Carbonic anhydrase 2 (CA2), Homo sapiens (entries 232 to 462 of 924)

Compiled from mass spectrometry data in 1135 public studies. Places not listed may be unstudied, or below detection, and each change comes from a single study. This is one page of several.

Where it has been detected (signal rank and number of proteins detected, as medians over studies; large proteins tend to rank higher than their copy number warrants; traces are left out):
• medulloblastoma  #840 of 7700 (2 studies, 360 to 1300)
• fibroblastic foci  #500 of 2700 (1 study)
• teratoma  #560 of 3400 (1 study)
• CD8+ T cell clones  #520 of 2800 (1 study)
• intestine  #470 of 2400 (2 studies, 350 to 590)
• SK-OV-3 cells  #610 of 3900 (5 studies, 510 to 2800)
• nasal mucosa  #480 of 2400 (2 studies, 130 to 830)
• MCF7 cells  #640 of 4300 (24 studies, middle half 210 to 1200)
• outer annulus fibrosus  #380 of 1500 (1 study)
• HEK293T cells (Homo sapiens with Severe acute respiratory syndrome coronavirus 2)  #710 of 5200 (1 study)
• Huh-7 Lunet cells  #510 of 2700 (1 study)
• colon submucosa/wall  #540 of 3000 (1 study)
• NB4 cells  #690 of 4900 (2 studies, 330 to 1000)
• entorhinal cortex  #690 of 4800 (1 study)
• sperm  #500 of 2600 (9 studies, middle half 380 to 930)
• gastric cancer cell lines  #870 of 7500 (1 study)
• lung alveoli  #420 of 1700 (1 study)
• ovarian carcinoma  #680 of 4400 (1 study)
• iPSC-derived retinal pigment epithelium  #890 of 7600 (1 study)
• thoracic aorta  #840 of 6800 (1 study)
• nasal secretions  #390 of 1400 (1 study)
• bronchial epithelial cells (Homo sapiens with Severe acute respiratory syndrome-related coronavirus)  #760 of 5400 (1 study)
• urothelial cells (Homo sapiens with BK polyomavirus)  #910 of 7500 (1 study)
• Huh1 cells  #800 of 5900 (2 studies, 700 to 900)
• oral squamous cell carcinoma tissue  #430 of 1700 (1 study)
• cartilage chondrocytes  #590 of 3100 (1 study)
• bronchoalveolar lavage fluid  #460 of 1800 (5 studies, 260 to 1100)
• AsPC-1 cells  #870 of 6700 (1 study)
• intestinal organoid monolayers (Homo sapiens with microbial community)  #850 of 6300 (1 study)
• gingiva  #400 of 1400 (1 study)
• bronchial epithelial cells (Homo sapiens with Severe acute respiratory syndrome coronavirus 2)  #780 of 5400 (1 study)
• ML-2 cells  #820 of 5800 (1 study)
• HK-2 cells (Homo sapiens with Severe acute respiratory syndrome coronavirus 2)  #710 of 4300 (1 study)
• HCT-15 cells  #830 of 5900 (2 studies, 460 to 1200)
• cerebral organoids  #810 of 5400 (9 studies, middle half 420 to 880)
• lymph node  #500 of 2000 (1 study)
• urothelial cells  #980 of 7500 (1 study)
• right atrium  #820 of 5200 (2 studies, 550 to 1100)
• 293T cells  #830 of 5400 (2 studies, 190 to 1500)
• left ventricle myocardium  #590 of 2700 (3 studies, 510 to 1500)
• right ventricle myocardium  #580 of 2600 (1 study)
• placental villi (Homo sapiens with Zika virus)  #660 of 3200 (1 study)
• urine  #450 of 1500 (9 studies, middle half 350 to 580)
• vestibular schwannoma  #270 of 530 (1 study)
• Huh7 cells  #970 of 7000 (10 studies, middle half 620 to 1200)
• cerebrospinal fluid  #290 of 610 (7 studies, 160 to 530)
• pancreatic duct-like organoids  #840 of 5200 (2 studies, 570 to 1100)
• Mono-Mac-6 cells  #910 of 6000 (1 study)
• mammary epithelial and breast cancer cell lines  #780 of 4300 (1 study)
• enteroids  #940 of 6300 (1 study)
• keratinocytes  #760 of 4100 (6 studies, 560 to 2100)
• placenta  #480 of 1600 (3 studies, 290 to 480)
• melanoma  #940 of 6100 (2 studies, 760 to 1100)
• trophectoderm-like cells  #1100 of 8600 (1 study)
• pancreatic stroma  #540 of 2000 (1 study)
• uterosacral ligament  #360 of 870 (1 study)
• SET-2 cells  #950 of 5900 (1 study)
• ACH-3P cells  #630 of 2600 (1 study)
• lymphoma cell lines  #1200 of 9100 (1 study)
• ovarian tumor  #1100 of 7300 (3 studies, 760 to 1600)
• bile duct  #660 of 2800 (2 studies, 130 to 1200)
• infrarenal aorta  #610 of 2300 (1 study)
• breast tumor  #760 of 3700 (8 studies, middle half 520 to 1200)
• HepaRG cells  #600 of 2200 (3 studies, 560 to 1100)
• A-498 cells  #950 of 5300 (2 studies, 630 to 1300)
• N/TERT keratinocytes  #890 of 4700 (1 study)
• colon cancer cells  #1000 of 6100 (1 study)
• blood neutrophils  #810 of 3800 (7 studies, 120 to 2100)
• SNU-C5 cells (Homo sapiens with Escherichia coli)  #1300 of 9100 (1 study)
• placental villi  #750 of 3200 (1 study)
• renal proximal tubular epithelial cells (Homo sapiens with BK polyomavirus)  #1200 of 7500 (1 study)
• honeycomb cyst airway  #790 of 3500 (1 study)
• colorectal adenoma  #970 of 5200 (2 studies)
• blood plasma  #310 of 520 (15 studies, middle half 220 to 340)
• 3D intestinal model (Homo sapiens with Entamoeba histolytica)  #480 of 1200 (1 study)
• MM6 cells  #1100 of 5900 (1 study)
• cortical organoids  #960 of 4900 (4 studies, 610 to 3000)
• Huh7 cells (Homo sapiens with Severe acute respiratory syndrome coronavirus 2)  #1200 of 7600 (1 study)
• HCC1937 cells  #880 of 4100 (1 study)
• H460 cells  #1100 of 6500 (1 study)
• SNU-C5 cells  #1200 of 8000 (1 study)
• ileum  #830 of 3500 (1 study)
• embryoid bodies  #1200 of 7200 (1 study)
• 143B cells  #940 of 4500 (1 study)
• blood serum  #300 of 460 (9 studies, middle half 210 to 310)
• saliva  #420 of 900 (4 studies, 240 to 600)
• melanoma tumor  #740 of 2700 (1 study)
• RC-K8 cells  #1300 of 7800 (1 study)
• circulating osteoprogenitor cells  #770 of 2900 (1 study)
• MCF10A cells  #970 of 4500 (10 studies, middle half 610 to 1700)
• SKM-1 cells  #1100 of 6000 (1 study)
• amnion  #670 of 2100 (1 study)
• HEK293 Flp-In cells  #1300 of 8400 (1 study)
• UT-7 cells  #1100 of 5900 (1 study)
• epidermal keratinocytes  #750 of 2600 (2 studies, 600 to 890)
• AML cells  #1100 of 6000 (3 studies, 17 to 1200)
• renal proximal tubular epithelial cells  #1300 of 7500 (1 study)
• bone marrow  #930 of 3800 (2 studies, 840 to 1000)
• BeWo b30 cells  #950 of 4000 (1 study)
• duodenum  #550 of 1300 (2 studies, 490 to 610)
• KURAMOCHI cells  #1100 of 5100 (1 study)
• neutrophils  #860 of 3200 (3 studies, 730 to 2100)
• prostate  #780 of 2500 (3 studies, 120 to 870)
• pancreatic tumor stroma  #680 of 1900 (1 study)
• KM12L4a cells  #1200 of 5600 (1 study)
• CA1 region of hippocampus  #1100 of 5300 (1 study)
• heart  #870 of 3100 (4 studies, 420 to 1700)
• left ventricle  #1100 of 5000 (5 studies, 590 to 1800)
• SQ20B cells  #900 of 3200 (1 study)
• left atrial appendage  #740 of 2200 (1 study)
• Caco-2 cells  #1200 of 5200 (3 studies, 880 to 2000)
• Flp-In 293 cells  #1400 of 7700 (1 study)
• PLB-985 cells  #1200 of 5900 (1 study)
• pancreatic cancer cell lines  #970 of 3500 (1 study)
• bone marrow leukemic blasts  #760 of 2200 (1 study)
• neural stem cells  #1500 of 8400 (2 studies, 1100 to 1900)
• GSC456 glioblastoma stem cells  #1400 of 7000 (1 study)
• Purkinje cells  #960 of 3400 (1 study)
• leukocytes  #490 of 880 (1 study)
• Caki-1 cells  #780 of 2200 (3 studies, 130 to 2200)
• testis  #1300 of 5700 (1 study)
• iPSC-derived astrocytes (Homo sapiens with JC polyomavirus)  #1400 of 7600 (1 study)
• tear fluid  #810 of 2400 (5 studies, 720 to 1300)
• 293T cells (Homo sapiens with Severe acute respiratory syndrome coronavirus 2)  #1500 of 7600 (1 study)
• iPSC-derived neuronal cells  #1500 of 7600 (1 study)
• macrophages  #1000 of 3600 (2 studies, 880 to 1100)
• mobilized peripheral blood CD34+ cells  #1500 of 8300 (1 study)
• heart left ventricle  #1100 of 4000 (4 studies, 910 to 1600)
• Calu-3 cells (Homo sapiens with Severe acute respiratory syndrome coronavirus 2)  #1500 of 7400 (3 studies, 1200 to 2500)
• Huh7 cells (Homo sapiens with SARS coronavirus)  #1400 of 6500 (1 study)
• iPSC-derived microglia  #1200 of 4800 (4 studies, 590 to 3400)
• ovary  #820 of 2300 (1 study)
• bone marrow mesenchymal stem cells  #1500 of 7100 (1 study)
• bronchial epithelial cells  #1100 of 3700 (3 studies, 780 to 1400)
• QBI-293 cells  #1500 of 7000 (1 study)
• iPSC-derived macrophages  #1200 of 4500 (4 studies, 64 to 2500)
• epidermis  #770 of 1900 (3 studies, 420 to 850)
• limbal epithelial stem cells  #1100 of 4100 (1 study)
• skin dermal-epidermal junction  #540 of 920 (1 study)
• Merkel cell carcinoma xenograft tumor (Homo sapiens with Mus musculus)  #1900 of 11000 (1 study)
• bone marrow plasma cells  #1300 of 4900 (2 studies, 1200 to 1300)
• kidney organoids  #1200 of 3800 (2 studies, 880 to 1400)
• chorionic villi  #520 of 770 (1 study)
• liver spheroids  #1200 of 3700 (2 studies, 800 to 1500)
• monocytes  #1000 of 2900 (4 studies, 300 to 1900)
• HCT116 cells  #1400 of 5100 (32 studies, middle half 1100 to 1700)
• SCaBER cells  #1400 of 5400 (1 study)
• HPAF-II cells  #1100 of 3400 (2 studies, 520 to 1800)
• monocyte-derived dendritic cells  #900 of 2100 (1 study)
• iris  #1000 of 2800 (1 study)
• monocytes (Homo sapiens with Zika virus)  #1100 of 2800 (1 study)
• LM2 cells  #1700 of 7100 (1 study)
• PL-21 cells  #1500 of 5700 (1 study)
• stem cell-derived cardiomyocyte aggregates  #1300 of 4000 (1 study)
• sputum  #860 of 1800 (3 studies, 46 to 1600)
• tonsil  #1200 of 3600 (2 studies, 310 to 2100)
• blastocyst  #1500 of 5800 (1 study)
• HEK293A cells  #1300 of 4400 (1 study)
• DU145 cells  #1600 of 6200 (2 studies, 1100 to 2100)
• Calu-3 cells  #1800 of 7400 (2 studies, 1400 to 2200)
• Panc 10.05 cells  #1500 of 5500 (1 study)
• Burkitt lymphoma tumor  #1500 of 4900 (1 study)
• adipocytes  #1300 of 3700 (2 studies, 960 to 1600)
• T-REx-293 cells  #1800 of 7100 (2 studies, 1600 to 1900)
• SeAx cells  #1300 of 3500 (1 study)
• lung airway cells  #830 of 1500 (1 study)
• Ishikawa cells  #1600 of 5400 (2 studies, 1200 to 1900)
• iPSC-derived dopaminergic neurons  #2000 of 8800 (1 study)
• pleura  #1600 of 5500 (1 study)
• BT-20 cells  #1400 of 4000 (1 study)
• 786-O cells  #960 of 1900 (2 studies, 610 to 1300)
• esophageal epithelium  #1100 of 2500 (1 study)
• small airway  #1100 of 2600 (1 study)
• femoral artery  #1400 of 3600 (1 study)
• ChiPS4 cells  #1400 of 3900 (1 study)
• HBEC3-KT cells  #1500 of 4600 (1 study)
• hESC-derived organoids  #1900 of 7200 (1 study)
• osteosarcoma cells  #1900 of 7100 (1 study)
• KMS-34 cells  #1600 of 4700 (1 study)
• diffuse intrinsic pontine glioma cells  #1300 of 3300 (1 study)
• Capan-2 cells  #1100 of 2200 (1 study)
• SIG-M5 cells  #1800 of 5800 (1 study)
• pancreatic β-like cell spheroids  #1100 of 2400 (1 study)
• Caco-2 cells (Homo sapiens with Severe acute respiratory syndrome coronavirus 2)  #1800 of 6100 (2 studies, 1700 to 2000)
• upper respiratory tract swabs (Homo sapiens with Severe acute respiratory syndrome coronavirus 2)  #820 of 1200 (1 study)
• KG-1a cells  #1800 of 6000 (1 study)
• double-positive cells  #1800 of 5800 (1 study)
• A549-ACE2 cells  #1700 of 5100 (3 studies, 120 to 2800)
• cultured breast cell line  #2000 of 6900 (1 study)
• Flp-In T-REx 293 cells  #2200 of 8300 (1 study)
• midbrain organoids  #1600 of 4400 (2 studies, 1100 to 2200)
• HGEK-16 gingival keratinocytes (Homo sapiens with Aggregatibacter aphrophilus)  #1400 of 3300 (1 study)
• neural progenitor cells  #2000 of 6500 (4 studies, 950 to 3900)
• HAP1 cells  #2100 of 7100 (11 studies, middle half 1500 to 2300)
• RKO cells  #1800 of 5200 (9 studies, middle half 1200 to 2100)
• A549-ACE2 cells (Homo sapiens with Severe acute respiratory syndrome coronavirus 2)  #1800 of 5200 (3 studies, 120 to 2700)
• tumor  #2000 of 6200 (1 study)
• HGEK-16 gingival keratinocytes (Homo sapiens with Aggregatibacter actinomycetemcomitans)  #1500 of 3300 (1 study)
• T47D cells  #1700 of 4300 (2 studies, 1300 to 2000)
• BT-549 cells  #1800 of 4800 (1 study)
• intermediate monocytes  #1600 of 4100 (1 study)
• alveolar type 2 epithelial cells  #1300 of 2600 (1 study)
• HGEK-16 gingival keratinocytes  #1400 of 3100 (1 study)
• HGEK-16 gingival keratinocytes (Homo sapiens with Aggregatibacter aphrophilus with Aggregatibacter actinomycetemcomitans)  #1500 of 3300 (1 study)
• OE19 cells  #1500 of 3200 (1 study)
• lentoid bodies  #2400 of 8700 (1 study)
• A549-ACE2 cells (Homo sapiens with Severe acute respiratory syndrome-related coronavirus)  #1800 of 4800 (1 study)
• RERF-LC-KJ cells  #1500 of 3300 (1 study)
• iPSC-derived astrocytes  #2100 of 6100 (2 studies, 1800 to 2300)
• SKOV3-IP1 cells  #2100 of 6300 (1 study)
• peripheral blood leukocytes  #1700 of 4100 (1 study)
• dermis  #1300 of 2500 (2 studies, 1300 to 1400)
• perirhinal cortex  #1900 of 4900 (1 study)
• 2102Ep cells  #1500 of 3200 (1 study)
• Huh7 cells (Homo sapiens with MERS coronavirus)  #2200 of 6900 (1 study)
• chronic lymphocytic leukemia cells  #1600 of 3400 (2 studies, 1200 to 2000)
• interventricular septum  #2000 of 5400 (1 study)
• iPSC-derived cardiac cells  #2300 of 6800 (1 study)
• A549-hACE2 cells  #2200 of 6700 (1 study)
• U2OS cells  #2100 of 6000 (14 studies, middle half 1900 to 3000)
• HL-60 cells  #2000 of 5400 (5 studies, 910 to 2100)
• A549-hACE2 cells (Homo sapiens with Severe acute respiratory syndrome coronavirus 2)  #2300 of 6700 (1 study)
• right atrial appendage  #1700 of 3900 (1 study)
• CD34+ hematopoietic stem/progenitor cells  #2300 of 7000 (1 study)
• SCC61 cells  #1600 of 3300 (1 study)
• pluripotent stem cell-derived neurons  #1800 of 4100 (1 study)
• lung microvascular endothelial cells  #2000 of 4600 (1 study)
• HT-29 cells  #2700 of 8300 (4 studies, 760 to 3700)
• granulosa cells  #2000 of 4600 (3 studies, 1200 to 3000)
• Huh7 cells (Homo sapiens with Zika virus)  #1200 of 1800 (1 study)
• A2780 cells  #2300 of 6100 (4 studies, 1500 to 5400)